**Homo sapiens Threonylcarbamoyladenosine tRNA methylthiotransferase (CDKAL1) (entries 1 to 240 of 481)**

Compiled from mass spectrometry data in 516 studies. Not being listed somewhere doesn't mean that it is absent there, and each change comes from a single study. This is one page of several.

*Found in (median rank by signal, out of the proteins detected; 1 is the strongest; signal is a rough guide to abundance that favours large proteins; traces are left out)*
* RC-K8 cells — #1600 of 7800 (1 study)
* Flp-In T-REx 293 cells — #1600 of 8300 (1 study)
* iPSC-derived midbrain progenitor cells — #1500 of 6700 (1 study)
* LM2 cells — #1600 of 7400 (1 study)
* renal proximal tubular epithelial cells (Homo sapiens with BK polyomavirus) — #1700 of 7500 (1 study)
* JJN-3 cells — #1900 of 8400 (1 study)
* renal proximal tubular epithelial cells — #1800 of 7500 (1 study)
* urothelial cells (Homo sapiens with BK polyomavirus) — #1900 of 7500 (1 study)
* urothelial cells — #1900 of 7500 (1 study)
* NALM-6 cells — #2000 of 8100 (1 study)
* JHOC-5 cells — #1900 of 6900 (2 studies, 1800 to 2000)
* NCI-H929 cells — #2100 of 8500 (1 study)
* RMG-1 cells — #1200 of 2500 (1 study)
* SCaBER cells — #1700 of 5400 (1 study)
* iPSC-derived cardiomyocytes — #1900 of 6500 (3 studies, 1300 to 2200)
* KBM-7 cells — #2100 of 7500 (1 study)
* neural stem cells — #2200 of 8400 (2 studies, 1800 to 2600)
* cancer cell lines — #2000 of 6600 (1 study)
* CD4+ T cells — #2200 of 7700 (2 studies, 1300 to 3000)
* MEG-01 cells — #2100 of 7400 (1 study)
* proximal tubular epithelial cells — #2000 of 6400 (1 study)
* KYSE-270 cells — #2300 of 8300 (1 study)
* cultured breast cell line — #2100 of 6900 (1 study)
* HCT-15 cells — #1900 of 5400 (1 study)
* HMC3 cells — #2500 of 8100 (2 studies, 1800 to 3100)
* T-ALL cells — #2500 of 7500 (1 study)
* MFM223 and MDA-MB-231 cells — #2400 of 6900 (1 study)
* CD8+ CAR-T cells — #2300 of 6400 (1 study)
* trophectoderm-like cells — #2700 of 8600 (1 study)
* K562 cells — #2300 of 6200 (19 studies, middle half 2100 to 2600)
* induced pluripotent stem cells — #2600 of 7700 (14 studies, middle half 1900 to 2900)
* N/TERT-1 keratinocytes — #2500 of 6900 (1 study)
* Mast97 cells — #2800 of 8700 (1 study)
* JeKo-1 cells — #2200 of 5500 (1 study)
* MM.1S cells — #2500 of 6800 (3 studies, 1500 to 3400)
* cancer-associated fibroblasts — #2400 of 6400 (1 study)
* embryoid bodies — #2600 of 7200 (1 study)
* fibroblasts (Homo sapiens with Murine respirovirus) — #2600 of 7300 (1 study)
* TEX cells — #2500 of 6800 (1 study)
* glioma stem cells — #2800 of 8500 (2 studies, 2600 to 3100)
* OCI-Ly1 cells — #2800 of 7900 (1 study)
* H460 cells — #2500 of 6500 (1 study)
* MIA PaCa-2 cells — #2500 of 6500 (6 studies, 2000 to 4400)
* embryonic stem cells — #2700 of 7200 (5 studies, 1800 to 3600)
* MOLT-4 cells — #2400 of 5600 (2 studies, 2100 to 2600)
* fibroblasts — #2700 of 7300 (3 studies, 2200 to 3500)
* NCI-H660 cells — #3100 of 9500 (1 study)
* A673 cells — #2400 of 5900 (2 studies, 1600 to 3200)
* intrahepatic cholangiocarcinoma cell lines — #1600 of 2700 (1 study)
* MDA-MB-468 cells — #2600 of 6700 (3 studies, 2100 to 3200)
* cholangiocytes — #2800 of 7500 (1 study)
* HT-1080 cells — #3000 of 8500 (2 studies, 2500 to 3400)
* T cells — #2100 of 4200 (2 studies, 1600 to 2600)
* HAP1 cells — #2700 of 7100 (9 studies, middle half 2300 to 3700)
* MAST109 cells — #3000 of 8700 (1 study)
* fibroblasts (Homo sapiens with Human betaherpesvirus 5) — #2700 of 6900 (1 study)
* Hs 578T cells — #2500 of 5800 (1 study)
* skeletal muscle — #2400 of 5100 (1 study)
* COR-L24 cells — #3100 of 8500 (1 study)
* OVCAR-8 cells — #2700 of 6300 (2 studies, 1600 to 3700)
* T-REx-293 cells — #2800 of 7100 (2 studies, 2700 to 2900)
* iPS cells — #2900 of 7100 (2 studies, 2800 to 2900)
* HEK293T cells (Homo sapiens with Severe acute respiratory syndrome coronavirus 2) — #2500 of 5200 (1 study)
* 293T cells — #3000 of 7600 (1 study)
* NCI-H1568 cells — #2900 of 7200 (1 study)
* mesangial cells — #2800 of 6800 (1 study)
* BE(2)-C cells — #3000 of 7400 (1 study)
* HEK293 cells — #2900 of 7100 (32 studies, middle half 2200 to 3700)
* BLM cells — #3100 of 7700 (1 study)
* A549 cells (Homo sapiens with Influenza A virus) — #3300 of 8800 (2 studies, 1700 to 4900)
* bladder cancer cell lines — #2500 of 4900 (1 study)
* SNU-423 cells — #2900 of 6600 (1 study)
* HUVEC-CS cells — #2700 of 5900 (1 study)
* D283 Med cells — #3500 of 9600 (1 study)
* colorectal cancer organoids — #2800 of 6200 (1 study)
* HEK293T cells — #2800 of 6300 (27 studies, middle half 2400 to 3300)
* BT-20 cells — #3200 of 8100 (1 study)
* 293T cells (Homo sapiens with Severe acute respiratory syndrome coronavirus 2) — #3100 of 7600 (1 study)
* OV231 cells — #3000 of 7200 (1 study)
* 1BR3-hTERT cells — #3100 of 7400 (1 study)
* Hep3B2.1-7 cells — #2900 of 6600 (1 study)
* MDA-MB-231 cells — #2700 of 5800 (20 studies, middle half 2300 to 3300)
* DAOY cells — #2800 of 5900 (2 studies, 1800 to 3800)
* SEM cells — #3300 of 8100 (1 study)
* Jurkat cells — #3000 of 6800 (11 studies, middle half 2700 to 3500)
* AC16 cells — #3000 of 6500 (2 studies, 2300 to 3700)
* Calu-3 cells — #3200 of 7400 (2 studies)
* NCI-H2030 cells — #2800 of 5600 (2 studies, 2500 to 3100)
* SUM159PT cells — #3000 of 6400 (3 studies, 2700 to 3300)
* Panc-1 cells — #3000 of 6600 (5 studies, 2800 to 4400)
* HEK293A cells — #2500 of 4400 (1 study)
* Calu-3 cells (Homo sapiens with Severe acute respiratory syndrome coronavirus 2) — #3200 of 7400 (3 studies, 3100 to 3600)
* RD cells — #3300 of 7700 (2 studies, 3000 to 3600)
* lentoid bodies — #3500 of 8700 (1 study)
* MDA-MB-231-LM2 cells — #2800 of 5600 (1 study)
* LX-2 cells — #3300 of 7300 (2 studies, 3200 to 3300)
* cultured cancer cells — #3500 of 8300 (1 study)
* Huh7 cells (Homo sapiens with Severe acute respiratory syndrome coronavirus 2) — #3300 of 7600 (1 study)
* HFFF-TERT fibroblasts (Homo sapiens with human cytomegalovirus) — #3300 of 7300 (1 study)
* EGI-1 cells — #2900 of 5800 (1 study)
* SaOS-2 cells — #2800 of 5400 (2 studies, 2000 to 3600)
* HEL cells — #2800 of 5500 (1 study)
* LP-1 cells — #3500 of 8100 (1 study)
* SK-MEL-2 cells — #3100 of 6600 (1 study)
* Panc 10.05 cells — #2900 of 5500 (1 study)
* RPTEC/TERT1 cells — #2400 of 4000 (1 study)
* KG-1 cells — #3000 of 6000 (1 study)
* HepG2 cells — #3400 of 7400 (14 studies, middle half 2800 to 3700)
* iPSC-derived cardiac cells — #3200 of 6800 (1 study)
* MEL202 R625G-DEG cells — #3500 of 7900 (1 study)
* iPSC-derived neurons — #3400 of 7500 (4 studies, 1900 to 4300)
* P12-ICHIKAWA cells — #2300 of 3300 (1 study)
* fibroblasts (Homo sapiens with human cytomegalovirus) — #3200 of 6600 (1 study)
* colorectal tumor — #3600 of 8000 (2 studies, 930 to 6200)
* U1 cells (Homo sapiens with Human immunodeficiency virus 1) — #3200 of 6400 (1 study)
* urothelial tumoroids — #2500 of 3800 (1 study)
* HaCaT cells (Homo sapiens with Human alphaherpesvirus 1) — #3000 of 5800 (1 study)
* A549 cells (Homo sapiens with Simian adenovirus Y25 with Severe acute respiratory syndrome coronavirus 2) — #3200 of 6400 (1 study)
* 1321N1 cells — #4100 of 11000 (1 study)
* MCF-7 cells — #3400 of 7200 (13 studies, middle half 2800 to 3700)
* T24 cells — #3500 of 7700 (2 studies, 2900 to 4200)
* RPMI-8226 cells — #3100 of 6200 (2 studies, 2900 to 3400)
* LPS141 cells — #3300 of 6600 (1 study)
* pluripotent stem cells — #3000 of 5600 (1 study)
* H4 cells — #2900 of 5100 (1 study)
* KCNR cells — #3800 of 8700 (1 study)
* A549-ACE2 cells — #3100 of 5700 (2 studies, 2900 to 3200)
* U-937 cells — #3200 of 6100 (4 studies, 2700 to 3900)
* LNCaP cells — #3800 of 8800 (1 study)
* U-87 MG cells — #3600 of 7900 (2 studies, 3100 to 4100)
* OVCAR-3 cells — #3800 of 8700 (2 studies, 3200 to 4400)
* HaCaT cells — #3700 of 8400 (3 studies, 2900 to 3900)
* iPSC-derived cardiomyocyte differentiation culture — #2700 of 4400 (1 study)
* QBI-293 cells — #3400 of 7000 (1 study)
* HT-29 cells — #3700 of 8300 (4 studies, 2900 to 4900)
* luminal progenitor cells — #3100 of 5800 (1 study)
* HL-60 cells — #3100 of 5500 (4 studies, 1700 to 4000)
* neural progenitor cells — #3600 of 7500 (2 studies, 2800 to 4300)
* skin tumor — #3300 of 6500 (1 study)
* LS180 cells — #4300 of 11000 (1 study)
* colon organoids — #3600 of 7500 (1 study)
* DU145 cells — #3300 of 6200 (2 studies, 2700 to 3800)
* kidney tubular epithelial cells — #4000 of 9200 (1 study)
* T47D cells — #3200 of 5900 (3 studies, 3200 to 4600)
* U2OS cells — #3600 of 7400 (9 studies, middle half 2900 to 4200)
* HCT116 cells — #3400 of 6700 (16 studies, middle half 3100 to 3900)
* osteosarcoma cells — #3500 of 7100 (1 study)
* GSC456 glioblastoma stem cells — #3500 of 7000 (1 study)
* SW1463 cells — #3900 of 8600 (1 study)
* HEL92.1.7 cells — #3200 of 5800 (1 study)
* H441 cells — #3700 of 7700 (2 studies, 3100 to 4300)
* CD4+ CAR-T cells — #3000 of 5100 (1 study)
* TT cells — #3800 of 8100 (1 study)
* urothelial tumor cells — #2600 of 3700 (1 study)
* A375 cells — #3600 of 7400 (4 studies, 2700 to 4500)
* A549-ACE2 cells (Homo sapiens with Severe acute respiratory syndrome coronavirus 2) — #3200 of 5700 (2 studies, 3100 to 3300)
* lymphoma cell lines — #4100 of 9100 (1 study)
* EBC-1 cells — #3600 of 7100 (1 study)
* MV4-11 cells — #3700 of 7400 (3 studies, 3200 to 4400)
* induced neurons — #4000 of 8700 (2 studies, 3700 to 4300)
* MRC-5 cells (Homo sapiens with Simian adenovirus Y25 with Severe acute respiratory syndrome coronavirus 2) — #3300 of 5900 (1 study)
* SW1990 cells — #3600 of 7000 (1 study)
* THP-1 cells — #3400 of 6200 (6 studies, 3000 to 4400)
* Flp-In 293 cells — #3800 of 7700 (1 study)
* A549 cells — #3700 of 7400 (14 studies, middle half 3600 to 4200)
* UM-UC-3 cells — #3100 of 5200 (1 study)
* hTERT RPE-1 cells — #3800 of 7800 (2 studies, 2900 to 4700)
* HSMM-C3 cells — #2800 of 4100 (1 study)
* 143B cells — #2900 of 4500 (1 study)
* giant cell tumor of bone cells — #3700 of 7000 (1 study)
* patient-derived tumoroids — #3600 of 6600 (1 study)
* iPSC-derived neuronal cells — #3800 of 7600 (1 study)
* ARPE-19 cells — #4000 of 8300 (1 study)
* H9 embryonic stem cells — #3000 of 4600 (1 study)
* iPSC-derived neural cells — #4000 of 8300 (1 study)
* OPM-2 cells — #4000 of 8100 (1 study)
* SH-SY5Y cells — #4100 of 8600 (8 studies, middle half 3800 to 4500)
* hESC-derived organoids — #3800 of 7200 (1 study)
* ES-2 cells — #3100 of 4800 (1 study)
* K029A cells — #3600 of 6600 (1 study)
* organotypic epidermis — #3700 of 6700 (1 study)
* Caco-2 cells — #3800 of 7400 (1 study)
* bone marrow plasma cells — #3500 of 5900 (1 study)
* Merkel cell carcinoma xenograft tumor (Homo sapiens with Mus musculus) — #4600 of 11000 (1 study)
* MRC-5 cells — #3500 of 5900 (1 study)
* Ishikawa cells — #3700 of 6800 (1 study)
* DLD-1 cells — #4300 of 8900 (3 studies, 2800 to 5700)
* MCF10A cells — #3700 of 6800 (4 studies, 3100 to 4600)
* exocrine pancreas — #3400 of 5800 (2 studies, 2200 to 4700)
* glioblastoma cells — #4200 of 8700 (2 studies, 4100 to 4400)
* Caco-2 cells (Homo sapiens with Severe acute respiratory syndrome coronavirus 2) — #3900 of 7400 (1 study)
* A1847 cells — #3000 of 4400 (1 study)
* prostate cancer cells — #4500 of 9600 (1 study)
* gastric cancer cell lines — #4000 of 7500 (1 study)
* placenta barrier model — #3800 of 7000 (1 study)
* SK-MEL-239 cells — #3100 of 4700 (1 study)
* NCI-H1975 cells — #4100 of 7900 (1 study)
* SNU-C5 cells (Homo sapiens with Escherichia coli) — #4400 of 9100 (1 study)
* SK-BR-3 cells — #3500 of 5700 (2 studies, 3100 to 3800)
* stem cell-derived cerebral organoids — #3400 of 5600 (1 study)
* IMR-90 cells — #4000 of 7500 (1 study)
* iPSC-derived endothelial cells — #3800 of 6700 (1 study)
* GP2d cells — #3700 of 6200 (1 study)
* RCC4 cells — #3700 of 6300 (1 study)
* NCI-H292 cells — #3600 of 6000 (1 study)
* SK-MEL-28 cells — #4800 of 11000 (1 study)
* differentiated neural progenitor cells — #3600 of 5900 (1 study)
* SNU-C5 cells — #4200 of 8000 (1 study)
* keratinocytes — #3300 of 4900 (1 study)
* HEK293 Flp-In cells — #4400 of 8400 (1 study)
* A2780 cells — #4100 of 7600 (2 studies, 4100 to 4200)
* Huh7 cells — #4100 of 7400 (9 studies, middle half 3300 to 4300)
* HFFF-TERT fibroblasts (Homo sapiens with Human betaherpesvirus 5) — #4200 of 7800 (1 study)
* OCI-AML2 cells — #3500 of 5200 (2 studies, 2700 to 4200)
* dermal microvascular endothelial cells — #3900 of 6700 (2 studies, 3700 to 4100)
* A549 cells (Homo sapiens with Human adenovirus C serotype 5) — #3600 of 5600 (1 study)
* breast tumor — #3600 of 5800 (2 studies, 3100 to 4200)
* NIH:OVCAR-3 cells — #3400 of 4900 (1 study)
* Ramos cells — #3900 of 6700 (2 studies, 3800 to 4100)
* SK-N-BE(2) cells — #4000 of 6800 (2 studies, 3800 to 4100)
* valve interstitial cells — #4200 of 7600 (1 study)
* synovial membrane — #4000 of 7000 (1 study)
* KURAMOCHI cells — #3400 of 5100 (1 study)
* MM6 cells — #3700 of 5900 (1 study)
* SU.86.86 cells — #4300 of 7900 (1 study)
* BT-474 cells — #3800 of 6100 (3 studies, 3700 to 4200)
* Ewing sarcoma cells — #4200 of 7300 (1 study)
* brain microvascular endothelial cells — #4000 of 6500 (2 studies, 3400 to 4600)
* UT-7 cells — #3800 of 5900 (1 study)
* LS1034 cells — #4400 of 7900 (1 study)
* 22Rv1 cells — #4100 of 6700 (3 studies, 2600 to 4500)
* OCI-AML5 cells — #3800 of 5900 (1 study)
* foreskin fibroblasts — #4200 of 7200 (1 study)
* iPSC-derived microglia — #4000 of 6500 (1 study)
* Ewing sarcoma xenograft tumors (Homo sapiens with Mus musculus) — #3700 of 5600 (1 study)
* PEO1 cells — #3900 of 6300 (1 study)
* esophagus — #3900 of 6000 (1 study)
* bone marrow mesenchymal stem cells — #4200 of 7100 (1 study)
* OECM-1 cells — #4100 of 6700 (1 study)
* testis — #3800 of 5700 (1 study)